# Mus musculus Pithd1 – PITH domain-containing protein 1

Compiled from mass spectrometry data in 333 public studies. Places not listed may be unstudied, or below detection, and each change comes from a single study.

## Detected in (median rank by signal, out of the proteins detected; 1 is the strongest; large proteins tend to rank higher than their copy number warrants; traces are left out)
late 2-cell embryo | rank 640 of 5200 (2 studies, 570 to 710)
late 1-cell embryo | rank 690 of 5200 (2 studies, 640 to 740)
MII oocytes | rank 830 of 5200 (3 studies, 600 to 1500)
midbrain | rank 980 of 5100 (1 study)
germinal vesicle oocytes | rank 880 of 3800 (2 studies, 760 to 1000)
morula | rank 1000 of 4300 (2 studies, 970 to 1100)
nucleus accumbens | rank 1300 of 5400 (1 study)
cortical thymic epithelial cells | rank 1000 of 2900 (1 study)
thymus | rank 1700 of 7800 (3 studies, 1400 to 2000)
8-cell embryo | rank 940 of 2400 (3 studies, 860 to 1400)
hypothalamus | rank 1400 of 5000 (8 studies, middle half 1100 to 1600)
oocytes | rank 1000 of 2800 (4 studies, 830 to 1300)
nucleus pulposus | rank 1400 of 4300 (1 study)
spinal cord | rank 1300 of 3300 (3 studies, 1200 to 1900)
naive CD4+ T cells | rank 1400 of 4200 (2 studies, 1300 to 1600)
blood myeloid cells | rank 1700 of 6000 (1 study)
reticulocytes | rank 1000 of 2000 (1 study)
metaphase II oocytes | rank 920 of 1600 (1 study)
ventral tegmental area | rank 1300 of 3200 (1 study)
activated CD4+ T cells | rank 1600 of 4600 (2 studies, 1500 to 1800)
1-cell embryo | rank 1100 of 2000 (2 studies, 980 to 1200)
muscle-tendon junction | rank 1400 of 3400 (1 study)
oocytes and preimplantation embryos | rank 1300 of 2600 (1 study)
adipose tissue | rank 2000 of 6500 (1 study)
intestinal crypts | rank 1600 of 3800 (2 studies, 1000 to 2100)
cerebrospinal fluid | rank 1100 of 1800 (1 study)
pancreatic islets | rank 2200 of 7200 (4 studies, 1400 to 3200)
retina | rank 1700 of 4500 (10 studies, middle half 1600 to 1900)
lens fiber cells | rank 1300 of 2300 (1 study)
2-cell embryo | rank 1200 of 2200 (1 study)
C2C12 myotubes | rank 1600 of 3600 (1 study)
peripheral nerve | rank 1400 of 2900 (1 study)
brain endothelial cells | rank 2300 of 7200 (1 study)
cerebral cortex | rank 2200 of 6500 (10 studies, middle half 1800 to 2700)
neural retina | rank 2200 of 6200 (2 studies, 2100 to 2200)
microglia | rank 2200 of 6300 (5 studies, 1600 to 2800)
round spermatids | rank 2200 of 6100 (2 studies, 1900 to 2500)
sciatic nerve | rank 2200 of 6400 (5 studies, 1400 to 4000)
corpus callosum | rank 2000 of 5100 (2 studies, 1800 to 2200)
brain | rank 2200 of 5800 (35 studies, middle half 1800 to 2500)
thalamus | rank 2700 of 8800 (1 study)
cerebellum | rank 2200 of 6000 (7 studies, 1600 to 3700)
hippocampus | rank 2000 of 4500 (35 studies, middle half 1700 to 2400)
brainstem | rank 2100 of 5000 (2 studies, 2000 to 2300)
cortex | rank 2300 of 5400 (2 studies, 2100 to 2400)
jejunum | rank 2700 of 7600 (2 studies, 1500 to 3900)
hippocampal neurons | rank 2600 of 7300 (2 studies, 2300 to 3000)
blastocyst | rank 2100 of 4400 (3 studies, 1800 to 2600)
forebrain excitatory neurons | rank 2200 of 4700 (1 study)
cultured hippocampal neurons | rank 2200 of 4400 (1 study)
intestine | rank 2400 of 5300 (2 studies, 1200 to 3600)
neuroblastoma tumor | rank 3000 of 8200 (2 studies, 2900 to 3200)
intestinal epithelial cells | rank 2900 of 7300 (1 study)
spermatocytes | rank 2800 of 7000 (1 study)
spleen T cells | rank 2000 of 3300 (1 study)
epididymal white adipose tissue | rank 2700 of 6200 (3 studies, 1800 to 3000)
Neuro-2a cells | rank 3000 of 7200 (2 studies, 1400 to 4500)
rectus femoris muscle | rank 1800 of 2700 (1 study)
CD8+ T cells | rank 2900 of 7000 (6 studies, 1700 to 5200)
full-grown oocytes | rank 2000 of 3200 (2 studies, 1100 to 2900)
testis | rank 3000 of 7200 (5 studies, 2300 to 5400)
Ba/F3 cells | rank 2500 of 4900 (1 study)
prefrontal cortex | rank 2700 of 5600 (4 studies, 1600 to 3500)
heart | rank 2600 of 5200 (8 studies, middle half 1800 to 3100)
frontal cortex | rank 2700 of 5400 (2 studies, 2300 to 3200)
lung | rank 3400 of 8400 (5 studies, 2100 to 5600)
MIN6 cells | rank 3400 of 8300 (1 study)
subcutaneous white adipose tissue | rank 3100 of 6900 (2 studies, 3000 to 3200)
brown adipose tissue | rank 2900 of 6000 (4 studies, 1700 to 4300)
T cells | rank 3000 of 6100 (3 studies, 1900 to 4300)
spermatogonia | rank 3200 of 7300 (1 study)
CD4+ T cells | rank 3200 of 7100 (7 studies, 2000 to 4400)
paw skin | rank 3200 of 6900 (2 studies, 2800 to 3500)
striatum | rank 2900 of 5700 (7 studies, 1300 to 3300)
heart left ventricle | rank 2800 of 5100 (1 study)
soleus muscle | rank 2700 of 4800 (3 studies, 1700 to 3000)
dentate gyrus granule cell layer | rank 2400 of 3700 (1 study)
forearm bone | rank 3200 of 6400 (1 study)
lung neutrophils | rank 2600 of 4200 (1 study)
femur | rank 3100 of 6200 (1 study)
spinal cord stem cell cultures | rank 3500 of 7700 (1 study)
spleen B cells | rank 3000 of 5900 (2 studies, 2900 to 3200)
marginal zone B cells | rank 2800 of 4900 (1 study)
Paneth cells (Mus musculus with Salmonella enterica) | rank 2700 of 4600 (1 study)
splenic marginal zone B cells | rank 2800 of 4900 (1 study)
hippocampal CA pyramidal cell layer | rank 2400 of 3800 (1 study)
thoracic aorta | rank 3600 of 7900 (1 study)
quadriceps muscle | rank 2500 of 4000 (1 study)
NSC-34 cells | rank 3200 of 6300 (1 study)
left ventricle | rank 2900 of 5100 (2 studies, 2700 to 3100)
primary neurons | rank 3900 of 9200 (1 study)
cultured microglia | rank 3400 of 7000 (1 study)
liver | rank 3100 of 5700 (36 studies, middle half 2700 to 3300)
distal colon | rank 3200 of 6000 (1 study)
proximal colon | rank 3100 of 5900 (1 study)
Hepa 1-6 cells | rank 3600 of 7800 (1 study)
cortical cultures | rank 2700 of 4200 (1 study)
submandibular gland | rank 2600 of 3900 (1 study)
lung tumor | rank 2900 of 5000 (2 studies, 2600 to 3200)
calvaria | rank 2800 of 4600 (1 study)
pancreas | rank 3600 of 7400 (2 studies, 3100 to 4100)
bone marrow inflammatory monocytes | rank 3400 of 6700 (1 study)
kidney glomerulus | rank 3900 of 8800 (1 study)
olfactory bulb | rank 2500 of 3600 (3 studies, 1400 to 3600)
glomeruli | rank 4200 of 9700 (1 study)
visceral adipose tissue | rank 3400 of 6400 (2 studies, 2200 to 4600)
cortical cultures (Mus musculus with Human alphaherpesvirus 1) | rank 2700 of 4100 (1 study)
sublingual gland | rank 2700 of 3900 (1 study)
glomerulus | rank 3400 of 6200 (2 studies, 3200 to 3600)
Paneth cells | rank 2900 of 4600 (1 study)
spleen | rank 3900 of 7800 (8 studies, middle half 3400 to 4000)
astrocytes | rank 3700 of 6800 (2 studies, 2300 to 5000)
activated B cells | rank 3900 of 7800 (2 studies, 3200 to 4600)
primary myoblasts | rank 3400 of 6000 (1 study)
diaphragm | rank 3500 of 6100 (1 study)
dorsal root ganglion | rank 4300 of 8800 (2 studies, 4100 to 4400)
lymph node T cells | rank 3800 of 7000 (1 study)
bone marrow | rank 4000 of 7600 (2 studies)
lung fibroblasts | rank 3800 of 7100 (1 study)
cortical astrocytes | rank 3700 of 6500 (1 study)
forebrain | rank 4000 of 7600 (1 study)
stomach | rank 4100 of 8000 (2 studies, 3000 to 5300)
pelvis | rank 3600 of 6100 (1 study)
immortalized macrophages | rank 3200 of 4900 (1 study)
right ventricle | rank 3300 of 5000 (2 studies, 3200 to 3300)
BMA3.1A7 cells | rank 3400 of 5500 (1 study)
ovary | rank 3900 of 6900 (2 studies, 2700 to 5100)
B cells | rank 3800 of 6800 (2 studies, 2600 to 5100)
subcutaneous adipose tissue | rank 4400 of 8700 (1 study)
activated splenocytes | rank 3300 of 5000 (1 study)
colon | rank 4500 of 8800 (3 studies, 2100 to 6300)
podocytes | rank 4100 of 7400 (1 study)
kidney | rank 3900 of 6600 (10 studies, middle half 3400 to 4400)
RAW264.7 cells | rank 3800 of 6200 (1 study)
B16 cells | rank 3600 of 5600 (1 study)
ML-1 cells | rank 4100 of 7000 (1 study)
MH22a cells | rank 3900 of 6300 (1 study)
γδT17 cells | rank 3800 of 6100 (1 study)
cortical neurons | rank 4100 of 7000 (2 studies, 3500 to 4800)
Th2 cells | rank 4200 of 7200 (2 studies, 3400 to 4900)
splenic red pulp macrophages | rank 4000 of 6400 (1 study)
right atrium | rank 3700 of 5500 (1 study)
left atrium | rank 3700 of 5500 (1 study)
gonadal white adipocytes | rank 4400 of 7600 (1 study)
muscle stem cells | rank 4200 of 6900 (1 study)
embryonic fibroblasts | rank 4700 of 8500 (4 studies, 3700 to 6000)
bone marrow-derived macrophages | rank 4100 of 6400 (4 studies, 4000 to 5300)
posterior presomitic mesoderm | rank 4400 of 7400 (1 study)
immortalized bone marrow-derived macrophages | rank 3900 of 5700 (2 studies, 3400 to 4300)
ileum | rank 4000 of 6100 (1 study)
somites | rank 4500 of 7500 (1 study)
anterior presomitic mesoderm | rank 4500 of 7500 (1 study)
N9 microglia | rank 4100 of 6300 (1 study)
IMG microglial cells | rank 4600 of 7700 (2 studies, 4300 to 4900)
embryonic stem cells | rank 4500 of 7200 (5 studies, 2400 to 5500)
peritoneal macrophages | rank 4500 of 6800 (1 study)
pluripotent stem cells | rank 4600 of 7000 (1 study)
NIH-3T3 cells | rank 4600 of 6800 (1 study)
BV-2 cells | rank 5100 of 8100 (1 study)
blood progenitor cells | rank 5400 of 8300 (1 study)

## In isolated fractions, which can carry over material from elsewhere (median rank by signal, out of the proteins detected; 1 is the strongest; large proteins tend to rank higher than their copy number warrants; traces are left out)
mesothelial cells, cytosol | rank 1200 of 4200 (1 study)
hippocampus, cytosol | rank 1600 of 7800 (1 study)
cerebral cortex, cytosol | rank 1700 of 8200 (1 study)
brain microvessels, microvascular fragments | rank 2200 of 9100 (1 study)
cerebral cortex, synaptoneurosomes | rank 2500 of 8600 (1 study)

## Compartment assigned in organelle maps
cytoplasm | liver

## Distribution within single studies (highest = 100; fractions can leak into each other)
brain 100, liver 34, kidney 20
4-cell embryo 100, late 2-cell embryo 98, late 1-cell embryo 97, MII oocytes 90, down to blastocyst 38
microglia 100, cultured microglia 21, BV-2 cells 7
brain 100, liver 46, kidney 42
brain 100, heart 43, bone marrow 41, spleen 37, down to gonadal adipose tissue 36
dorsal spinal cord 100, sciatic nerve 45, paw skin 45, dorsal root ganglion 33
fractions of neural stem cells: cytosol 100, whole 53, nucleus 19
tectum 100, striatum 72, septum 70, frontal cortex 61, down to cerebellum 45

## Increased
TLR9 ligand added vs none, in wild-type B cells stimulated with anti-IgM and anti-CD40 [splenic CD23+ B cells from mice, purified and stimulated in vitro]: 1.3× (n=4)
TLR9 ligand added vs none, in Rock1 knockout B cells stimulated with anti-IgM and anti-CD40 [splenic CD23+ B cells from mice, purified and stimulated in vitro]: 1.3× (n=4)
L-carnitine vs none, both under mTOR inhibitor for 2 days [single pre-implantation mouse embryos]: 1.5× (n=5)
4 weeks vs 1 week of age [brain of C57BL/6J mice]: 2.2× (n=9)
72 h of epiblast-like cell induction vs untreated [mouse embryonic stem cells (E14TG2a) differentiated towards epiblast-like cells]: 1.8× (n=4)
72 h vs 0 h [mouse embryonic stem cell-derived gastruloids]: 1.5× (n=3)
96 h vs 0 h [mouse embryonic stem cell-derived gastruloids]: 1.9× (n=3)
120 h vs 0 h [mouse embryonic stem cell-derived gastruloids]: 1.8× (n=3)
Rbm20 R636Q knock-in vs wild type [NP-40 soluble fraction of left ventricles of 14-17 week old mice]: 1.3× (n=6)
6-AN/Cys@ZIF-8 (24 h) vs untreated [mouse Hepa1-6 hepatoma cells]: 1.6× (n=4)
Foxn1 overexpression vs GFP control, both in normoxia [cultured mouse keratinocytes co-cultured with dermal fibroblasts]: 2.1×
Foxn1 overexpression vs GFP control, both in hypoxia [cultured mouse keratinocytes co-cultured with dermal fibroblasts]: 1.8×
ischemia-reperfusion injury vs sham, both on control diet [kidney of male mice]: 1.8× (n=3)
IgE and IL-33 vs untreated [cultured primary mouse mast cells]: 1.8× (n=4)
IL-4 and IL-33 vs untreated [cultured primary mouse mast cells]: 1.8× (n=4)
IgE, IL-4 and IL-33 vs untreated [cultured primary mouse mast cells]: 2.4× (n=4)
postnatal day 15 vs day 10 [oocytes isolated from mouse ovaries]: 1.9× (n=6)
old (20 months) vs young (3 months) [right ventricle of male C57BL/6J mice]: 2.3× (n=5)
14-week-old vs 4-week-old females [sciatic nerve of C57BL/6J mice]: 1.5× (n=3)
zygotene vs leptotene spermatocytes [sorted male germ cells from mouse testis]: 2.1× (n=3)

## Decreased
anti-CD40 + IL-4 (40 h) vs naive [B cells purified from lymph nodes of adult C57BL/6 mice]: 1.7× (n=3)
anti-IgM (40 h) vs naive [B cells purified from lymph nodes of adult C57BL/6 mice]: 1.7× (n=3)
anti-IgM + anti-CD40 + IL-4 (40 h) vs naive [B cells purified from lymph nodes of adult C57BL/6 mice]: 2× (n=3)
anti-IgM + IL-4 (40 h) vs naive [B cells purified from lymph nodes of adult C57BL/6 mice]: 2.3× (n=3)
blastocyst vs full-grown oocyte [blastocysts from C57BL/6J female x PWK/PhJ male mice, cultured in vitro from 8-cell embryos vs full-grown oocytes of C57BL/6J female mice]: 4.8× (n=2)
treated vs untreated [distal colon of mice]: 1.7× (n=8)
CYLD-deficient vs wild-type, day 3 of reprogramming [mouse embryonic fibroblasts and early iPSC colonies during reprogramming with Yamanaka factors]: 2.6× (n=3)
CYLD-deficient vs wild-type, day 4 of reprogramming [mouse embryonic fibroblasts and early iPSC colonies during reprogramming with Yamanaka factors]: 2.5× (n=3)
CCl4 vs olive oil control [liver of male C57BL/6 mice]: 1.4× (n=3)
liver-specific Lonp1 knockout vs wild type [liver of mice]: 2.7× (n=3)
osmotic stress (sucrose 450 mosm/L, 24 h) vs control medium, both Bpgm knockdown [mouse embryonic fibroblast (MEF) cells]: 1.8× (n=5)
tirapazamine-resistant subline (kept in 5 µM tirapazamine) vs parental line [mouse MH22a hepatoma cells]: 1.3× (n=3)
4F mini-oocytes (day 21) vs in vivo fully grown oocytes [oocyte-like cells (mini-oocytes) induced in culture from mouse embryonic stem cells vs fully grown oocytes collected from ovaries of mice]: 5.2× (n=3)
8F mini-oocytes (day 21) vs in vivo fully grown oocytes [oocyte-like cells (mini-oocytes) induced in culture from mouse embryonic stem cells vs fully grown oocytes collected from ovaries of mice]: 2.4× (n=3)
chronic hypoxia vs standard chow diet (normoxia) [right ventricle of adult mice]: 1.6× (n=4)

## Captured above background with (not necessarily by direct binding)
TurboID pull-down vs general negative control [TurboID streptavidin pull-downs from mouse embryonic fibroblast cells]: 3.5× (n=5)

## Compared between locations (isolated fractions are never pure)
isolated brain endothelial cells vs full brain tissue [Mus musculus]: 5.9× lower (n=4)
cTECs vs mTECs [Mus musculus]: 1.6× higher (n=3)
dorsal spinal cord vs dorsal root ganglia [Mus musculus]: 3.1× higher (n=6)
kidney vs brain [Mus musculus]: 5.1× lower (n=2)
kidney vs brain [Mus musculus]: 2.4× lower (n=2)
liver vs brain [Mus musculus]: 3× lower (n=2)
liver vs brain [Mus musculus]: 2.2× lower (n=2)
nucleus vs cytosol [mouse neural stem cells]: 5.3× lower (n=4)